Title: UBASH3A Ubiquitin-associated and SH3 domain-containing protein A in Homo sapiens [P57075]

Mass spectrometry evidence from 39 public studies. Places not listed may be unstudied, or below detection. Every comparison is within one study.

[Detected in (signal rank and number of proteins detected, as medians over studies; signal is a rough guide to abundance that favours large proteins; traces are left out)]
  HEL cells  no. 1900 of 5500 (1 study)
  memory T cells  no. 1900 of 5500 (1 study)
  naive T cells  no. 1900 of 5400 (1 study)
  glioma stem cells  no. 2500 of 7000 (1 study)
  CD4+CCR6+ T cells  no. 2200 of 5000 (1 study)
  CD8+ T cells  no. 1900 of 2900 (1 study)
  CD8+ T cell clones  no. 1900 of 2800 (1 study)
  activated CD4+ T cells  no. 2100 of 3400 (1 study)
  T cells  no. 2300 of 4200 (2 studies, 1900 to 2800)
  CD3+ T cells  no. 2100 of 3100 (1 study)
  conventional CD4+ T cells  no. 2100 of 3000 (1 study)
  regulatory T cells  no. 2100 of 3100 (1 study)
  Jurkat cells  no. 3400 of 7500 (5 studies, 2300 to 5600)
  MOLT-16 cells  no. 2300 of 3400 (1 study)
  cerebellum  no. 2600 of 3900 (1 study)
  CD8+ CAR-T cells  no. 3400 of 6400 (1 study)
  A549 cells  no. 3800 of 7900 (3 studies, 2800 to 5100)
  CD4+ CAR-T cells  no. 3100 of 5100 (1 study)
  HCT116 cells  no. 3900 of 7700 (2 studies, 2100 to 5600)
  MOLT-4 cells  no. 3600 of 5600 (2 studies, 3300 to 3900)
  T-ALL cells  no. 4200 of 7500 (1 study)
  MFM223 and MDA-MB-231 cells  no. 4100 of 6900 (1 study)
  melanoma  no. 5100 of 7300 (1 study)
  mobilized peripheral blood CD34+ cells  no. 5700 of 8300 (1 study)

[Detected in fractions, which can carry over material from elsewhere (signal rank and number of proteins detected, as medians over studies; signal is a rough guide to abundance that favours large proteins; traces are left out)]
  KE-37 cells, centrosomes  no. 290 of 3000 (1 study)
  Jurkat cells, extracellular vesicles  no. 570 of 4100 (2 studies, 400 to 740)

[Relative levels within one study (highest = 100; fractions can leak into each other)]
  COG-LL-317 cells 100, TALL-104 cells 93, CCRF-HSB-2 cells 72, COG-LL-332h cells 70, down to COG-LL-394h cells 9

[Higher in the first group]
  CD34-positive hematopoietic stem cells from mobilized peripheral blood of healthy donors, expanded in vitro | 14 days on 2D polystyrene vs day 0 | quantified only in 2D polystyrene (n=4)
  human induced pluripotent stem cells differentiated into keratinocytes in culture | day 17 of differentiation vs day 0 | 6-fold (n=5)

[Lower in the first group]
  patient-derived GNS166 glioma stem cells cultured as adherent neural stem cell cultures | 5 µM FRB44 vs untreated | 2.1-fold (n=4)
  human HMC3 microglial cells | narciclasine (24 h) vs DMSO | 2.4-fold (n=3)
  human HMC3 microglial cells | Torin2 (24 h) vs DMSO | 1.8-fold (n=3)
  human induced pluripotent stem cells differentiated into keratinocytes in culture | passage 0 vs day 17 of differentiation | 3.1-fold (n=5)
  IL-2 expanded human MAIT cells isolated from blood and cultured | stimulation (anti-CD3/CD28, IL-12, IL-18, 18 h) vs IL-2 only | 1.7-fold (n=4)
  human NCI-H1944 lung adenocarcinoma cells | IFN-γ (48 h) vs no IFN-γ, both with PTP4A1 siRNA | 1.4-fold (n=3)
  human SH-SY5Y neuroblastoma cells | differentiation for 10 days vs undifferentiated, wild type | 3.2-fold (n=3)

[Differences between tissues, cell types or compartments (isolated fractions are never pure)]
  extracellular vesicles from conditioned medium of human Jurkat cells | 100,000 g pellet vs 10,000 g pellet | 4.4-fold higher (n=3)